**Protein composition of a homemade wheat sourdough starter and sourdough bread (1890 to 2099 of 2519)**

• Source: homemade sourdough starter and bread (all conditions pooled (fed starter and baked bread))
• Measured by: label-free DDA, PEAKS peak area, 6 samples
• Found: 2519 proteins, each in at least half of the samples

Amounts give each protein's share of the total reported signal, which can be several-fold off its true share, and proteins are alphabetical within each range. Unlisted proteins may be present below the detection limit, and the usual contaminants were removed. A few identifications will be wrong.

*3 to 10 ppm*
gene_name	protein_name	organism
615K1.1	Coatomer subunit alpha	Hordeum vulgare
A0A3B5Y4W5	Phosphotransferase	Triticum aestivum
A0A3B6PK70	ATP synthase protein MI25	Triticum aestivum
A0A8I6XQT3	RanBD1 domain-containing protein	Hordeum vulgare
ADK1	Adenylate kinase	Candida glabrata
AO440_001129	Phosphotransferase	Candida glabrata
AO440_002317	Inorganic pyrophosphatase	Candida glabrata
AO440_002402	Eukaryotic translation initiation factor 5A	Candida glabrata
AO440_003806	Glutamate dehydrogenase	Candida glabrata
AO440_004388	Glycerol-1-phosphate phosphohydrolase 1	Candida glabrata
atpA	ATP synthase subunit alpha	Amylolactobacillus amylophilus
BMH1	Protein BMH1	Saccharomyces cerevisiae
bmy2	Beta-amylase	Hordeum vulgare
CAMPLR22A2D_LOCUS1474	Uncharacterized protein	Triticum aestivum
CAMPLR22A2D_LOCUS2301	40S ribosomal protein S12	Triticum aestivum
CFC21_009369	tryptophan synthase	Triticum aestivum
CFC21_011300	40S ribosomal protein S17	Triticum aestivum
CFC21_013453	Uncharacterized protein	Triticum aestivum
CFC21_017710	Agmatine deiminase	Triticum aestivum
CFC21_023807	DUF4149 domain-containing protein	Triticum aestivum
CFC21_023964	Pterin-binding domain-containing protein	Triticum aestivum
CFC21_032143	UspA domain-containing protein	Triticum aestivum
CFC21_033252	Uncharacterized protein	Triticum aestivum
CFC21_034318	Translation machinery-associated protein 22	Triticum aestivum
CFC21_034458	Uncharacterized protein	Triticum aestivum
CFC21_034561	NADH-cytochrome b5 reductase	Triticum aestivum
CFC21_034842	Importin N-terminal domain-containing protein	Triticum aestivum
CFC21_035318	OBG-type G domain-containing protein	Triticum aestivum
CFC21_035337	CXXC motif containing zinc binding protein	Triticum aestivum
CFC21_035787	Histone-binding protein RBBP4 N-terminal domain-containing protein	Triticum aestivum
CFC21_036267	Lysosomal Pro-X carboxypeptidase	Triticum aestivum
CFC21_040473	Carboxypeptidase	Triticum aestivum
CFC21_040856	leucine--tRNA ligase	Triticum aestivum
CFC21_041868	Tryptophan synthase beta chain-like PALP domain-containing protein	Triticum aestivum
CFC21_045111	Pectin acetylesterase	Triticum aestivum
CFC21_048337	UspA domain-containing protein	Triticum aestivum
CFC21_049394	Small ubiquitin-related modifier	Triticum aestivum
CFC21_052002	Outer envelope pore protein 16-2 chloroplastic	Triticum aestivum
CFC21_052137	Translation initiation factor IF2/IF5 domain-containing protein	Triticum aestivum
CFC21_052790	UDP-glucose 6-dehydrogenase	Triticum aestivum
CFC21_054600	Proteasome subunit beta	Triticum aestivum
CFC21_055033	PCI domain-containing protein	Triticum aestivum
CFC21_056086	5-methyltetrahydropteroyltriglutamate--homocysteine S-methyltransferase	Triticum aestivum
CFC21_056135	Uncharacterized protein	Triticum aestivum
CFC21_058412	Glucosidase II subunit alpha	Triticum aestivum
CFC21_059190	Uncharacterized protein	Triticum aestivum
CFC21_059903	Small nuclear ribonucleoprotein Sm D3	Triticum aestivum
CFC21_060314	Lipoxygenase	Triticum aestivum
CFC21_061880	Outer envelope pore protein 16-2 chloroplastic	Triticum aestivum
CFC21_063883	Malate dehydrogenase	Triticum aestivum
CFC21_063985	CN hydrolase domain-containing protein	Triticum aestivum
CFC21_064784	40S ribosomal protein S25	Triticum aestivum
CFC21_065465	Uncharacterized protein	Triticum aestivum
CFC21_065606	Ras-related protein RABA1f	Triticum aestivum
CFC21_065889	phenylalanine--tRNA ligase	Triticum aestivum
CFC21_066309	SHSP domain-containing protein	Triticum aestivum
CFC21_066833	alpha-L-fucosidase	Triticum aestivum
CFC21_068869	Aconitate hydratase	Triticum aestivum
CFC21_069464	sucrose-phosphate phosphatase	Triticum aestivum
CFC21_070116	Sulfurtransferase	Triticum aestivum
CFC21_073662	DM2 domain-containing protein	Triticum aestivum
CFC21_073709	Eukaryotic translation initiation factor 3 subunit C	Triticum aestivum
CFC21_074567	Pectin acetylesterase	Triticum aestivum
CFC21_076017	Sulfurtransferase	Triticum aestivum
CFC21_080729	CMP/dCMP-type deaminase domain-containing protein	Triticum aestivum
CFC21_081959	Dehydrin	Triticum aestivum
CFC21_083025	AAA+ ATPase domain-containing protein	Triticum aestivum
CFC21_085606	RNA helicase	Triticum aestivum
CFC21_091714	NAC domain-containing protein	Triticum aestivum
CFC21_091778	Delta-aminolevulinic acid dehydratase	Triticum aestivum
CFC21_093464	Enhancer of mRNA-decapping protein 4 WD40 repeat region domain-containing protein	Triticum aestivum
CFC21_093855	Tryptophan synthase beta chain-like PALP domain-containing protein	Triticum aestivum
CFC21_095374	Uncharacterized protein	Triticum aestivum
CFC21_096801	Annexin	Triticum aestivum
CFC21_096860	NADP-dependent oxidoreductase domain-containing protein	Triticum aestivum
CFC21_097252	AB hydrolase-1 domain-containing protein	Triticum aestivum
CFC21_097449	COP9 signalosome complex subunit 6	Triticum aestivum
CFC21_098228	RRM domain-containing protein	Triticum aestivum
CFC21_098248	Carbohydrate kinase PfkB domain-containing protein	Triticum aestivum
CFC21_103457	DJ-1/PfpI domain-containing protein	Triticum aestivum
CFC21_105714	RRM domain-containing protein	Triticum aestivum
CFC21_107735	AAA+ ATPase domain-containing protein	Triticum aestivum
CYS3	Cystathionine gamma-lyase	Saccharomyces cerevisiae
dhaT	1 3-propanediol dehydrogenase	Lactiplantibacillus plantarum
FD33_GL002045	PTS system mannose-specific EIIAB component	Companilactobacillus paralimentarius
HEF3	Elongation factor 3B	Saccharomyces cerevisiae
HSP31	Glutathione-independent glyoxalase HSP31	Saccharomyces cerevisiae
LOC123052679	Tocopherol cyclase	Triticum aestivum
LOC123060784	Uncharacterized protein	Triticum aestivum
LOC123078396	CXXC motif containing zinc binding protein	Triticum aestivum
LOC123088769	Bifunctional inhibitor/plant lipid transfer protein/seed storage helical domain-containing protein	Triticum aestivum
LOC123095871	Protein CASP	Triticum aestivum
LOC123102520	Importin N-terminal domain-containing protein	Triticum aestivum
LOC123116870	MOSC domain-containing protein	Triticum aestivum
LOC123136168	Histone H2A	Triticum aestivum
LOC123137956	Rab-GAP TBC domain-containing protein	Triticum aestivum
LOC123139392	Enhancer of mRNA-decapping protein 4 WD40 repeat region domain-containing protein	Triticum aestivum
LOC123148213	AAA+ ATPase domain-containing protein	Triticum aestivum
LOC123395389	Serine-threonine kinase receptor-associated protein	Hordeum vulgare
LOC123395853	4-coumarate--CoA ligase	Hordeum vulgare
LOC123396106	tryptophan--tRNA ligase	Hordeum vulgare
LOC123400977	ABC transporter domain-containing protein	Hordeum vulgare
LOC123401124	RNA helicase	Hordeum vulgare
LOC123401149	GMP synthase [glutamine-hydrolyzing]	Hordeum vulgare
LOC123401774	serine--tRNA ligase	Hordeum vulgare
LOC123401831	Tryptophan synthase beta chain-like PALP domain-containing protein	Hordeum vulgare
LOC123402558	Aspartate aminotransferase	Hordeum vulgare
LOC123405971	Predicted protein	Hordeum vulgare
LOC123406978	RRM domain-containing protein	Hordeum vulgare
LOC123407287	glutamate-1-semialdehyde 2 1-aminomutase	Hordeum vulgare
LOC123407307	UBX domain-containing protein	Hordeum vulgare
LOC123407385	Fibrillarin	Hordeum vulgare
LOC123407431	AAA+ ATPase domain-containing protein	Hordeum vulgare
LOC123408515	Carbohydrate kinase PfkB domain-containing protein	Hordeum vulgare
LOC123412385	Late embryogenesis abundant protein B19.4	Hordeum vulgare
LOC123419150	Predicted protein	Hordeum vulgare
LOC123424850	Predicted protein	Hordeum vulgare
LOC123425131	Uncharacterized protein	Hordeum vulgare
LOC123426494	Eukaryotic translation initiation factor 3 subunit H	Hordeum vulgare
LOC123426589	glycine--tRNA ligase	Hordeum vulgare
LOC123428419	lactoylglutathione lyase	Hordeum vulgare
LOC123430205	Transmembrane protein	Hordeum vulgare
LOC123430351	Uncharacterized protein	Hordeum vulgare
LOC123439667	Water stress and hypersensitive response domain-containing protein	Hordeum vulgare
LOC123442883	Translation machinery-associated protein 22	Hordeum vulgare
LOC123443286	Importin N-terminal domain-containing protein	Hordeum vulgare
LOC123443330	acylaminoacyl-peptidase	Hordeum vulgare
LOC123443594	SUI1 domain-containing protein	Hordeum vulgare
LOC123443712	Uncharacterized protein	Hordeum vulgare
LOC123443744	Developmentally-regulated G-protein 2	Hordeum vulgare
LOC123443920	Beta-adaptin-like protein	Hordeum vulgare
LOC123444223	Predicted protein	Hordeum vulgare
LOC123445278	DEK-C domain-containing protein	Hordeum vulgare
LOC123445535	Uncharacterized protein	Hordeum vulgare
LOC123445537	Uridine 5'-monophosphate synthase	Hordeum vulgare
LOC123445605	NAD-dependent epimerase/dehydratase domain-containing protein	Hordeum vulgare
LOC123446918	Cupin type-1 domain-containing protein	Hordeum vulgare
LOC123447024	Aminopeptidase	Hordeum vulgare
LOC123447450	Coatomer subunit alpha	Hordeum vulgare
LOC123448513	Predicted protein	Hordeum vulgare
LOC123448713	Eukaryotic translation initiation factor 2 subunit beta	Hordeum vulgare
LOC123453155	Predicted protein	Hordeum vulgare
LOC542804	Uncharacterized protein	Triticum aestivum
LOC778398	Aspartic proteinase	Triticum aestivum
OLA1	Obg-like ATPase 1	Candida glabrata
PGM2_2	phosphoglucomutase (alpha-D-glucose-1 6-bisphosphate-dependent)	Maudiozyma exigua
RPL22A	60S ribosomal protein L22A	Maudiozyma exigua
rplE	Large ribosomal subunit protein uL5	Lactiplantibacillus plantarum
rpoC	DNA-directed RNA polymerase subunit beta'	Amylolactobacillus amylophilus
RPS1_3	Ribosomal 40S subunit protein S1B	Maudiozyma exigua
rpsB	Small ribosomal subunit protein uS2	Lactiplantibacillus plantarum
ss3	Sucrose synthase	Hordeum vulgare
SSZ1	Ribosome-associated complex subunit SSZ1	Saccharomyces cerevisiae
TDEL0D03980	Obg-like ATPase 1	Torulaspora delbrueckii
TDEL0H04060	Pyruvate kinase	Torulaspora delbrueckii
TDEL0H04470	Glutamate dehydrogenase	Torulaspora delbrueckii
TEF3	Translational elongation factor EF-1 alpha	Maudiozyma exigua
WICANDRAFT_81956	Ketol-acid reductoisomerase mitochondrial	Wickerhamomyces anomalus

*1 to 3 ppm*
gene_name	protein	matched_species
A0A3B5XVD9	glutathione dehydrogenase (ascorbate)	Triticum aestivum
A0A3B5Y6R3	Uncharacterized protein	Triticum aestivum
amy	UDP-arabinopyranose mutase	Triticum aestivum
bipA	Large ribosomal subunit assembly factor BipA	Companilactobacillus paralimentarius
CAMPLR22A2D_LOCUS2139	protein-serine/threonine phosphatase	Triticum aestivum
CAMPLR22A2D_LOCUS5537	Pyruvate kinase	Triticum aestivum
CFC21_008882	26S proteasome non-ATPase regulatory subunit 5	Triticum aestivum
CFC21_012296	WPP domain-containing protein	Triticum aestivum
CFC21_017247	Cytochrome b-c1 complex subunit Rieske mitochondrial	Triticum aestivum
CFC21_017292	ATP synthase subunit d mitochondrial	Triticum aestivum
CFC21_022005	Nucleolar protein 56	Triticum aestivum
CFC21_028931	Uncharacterized protein	Triticum aestivum
CFC21_034603	Uncharacterized protein	Triticum aestivum
CFC21_041809	Dehydrin	Triticum aestivum
CFC21_042593	Translation machinery-associated protein 22	Triticum aestivum
CFC21_048693	Uncharacterized protein	Triticum aestivum
CFC21_052478	UDP-arabinopyranose mutase	Triticum aestivum
CFC21_057399	ATP synthase subunit alpha mitochondrial	Triticum aestivum
CFC21_059397	Malectin-like domain-containing protein	Triticum aestivum
CFC21_064986	adenylate kinase	Triticum aestivum
CFC21_071493	4-coumarate--CoA ligase	Triticum aestivum
CFC21_077519	4-coumarate--CoA ligase	Triticum aestivum
CFC21_083237	SHSP domain-containing protein	Triticum aestivum
CFC21_099177	ATP citrate synthase	Triticum aestivum
DMAS1-A	Deoxymugineic acid synthase 1-A	Triticum aestivum
DUG1	Cys-Gly metallodipeptidase DUG1	Saccharomyces cerevisiae
HHF1	Histone H4	Saccharomyces cerevisiae
KAR2	Endoplasmic reticulum chaperone BiP	Saccharomyces cerevisiae
LOC123054669	Glycosyl hydrolase family 13 catalytic domain-containing protein	Triticum aestivum
LOC123094911	Gamma-interferon-inducible lysosomal thiol reductase	Triticum aestivum
LOC123121962	Proton pump-interactor 1	Triticum aestivum
LOC123395931	FAD dependent oxidoreductase domain-containing protein	Hordeum vulgare
LOC123401308	Diaminopimelate decarboxylase	Hordeum vulgare
LOC123402720	Non-haem dioxygenase N-terminal domain-containing protein	Hordeum vulgare
LOC123411245	monodehydroascorbate reductase (NADH)	Hordeum vulgare
LOC123428197	Predicted protein	Hordeum vulgare
LOC123442984	Predicted protein	Hordeum vulgare
LOC123443163	Predicted protein	Hordeum vulgare
LOC123444309	Phosphotransferase	Hordeum vulgare
LOC123446899	PCI domain-containing protein	Hordeum vulgare
LOC123447866	Ribosomal protein L10e/L16 domain-containing protein	Hordeum vulgare
LOC123451894	phenylalanine--tRNA ligase	Hordeum vulgare
LOC123452618	25.3 kDa vesicle transport protein	Hordeum vulgare
MBF1	Multiprotein-bridging factor 1	Saccharomyces cerevisiae
OLA1	Obg-like ATPase 1	Wickerhamomyces anomalus
OLA1	Obg-like ATPase 1	Maudiozyma exigua
PDC6	Pyruvate decarboxylase isozyme 3	Saccharomyces cerevisiae
QCR2	Cytochrome b-c1 complex subunit 2, mitochondrial	Saccharomyces cerevisiae
rpsK	Small ribosomal subunit protein uS11	Fructilactobacillus sanfranciscensis
rpsK	Small ribosomal subunit protein uS11	Lactiplantibacillus plantarum
TDEL0A06010	Ribosomal protein L35Ae	Torulaspora delbrueckii
VP5-B	H(+)-exporting diphosphatase	Triticum aestivum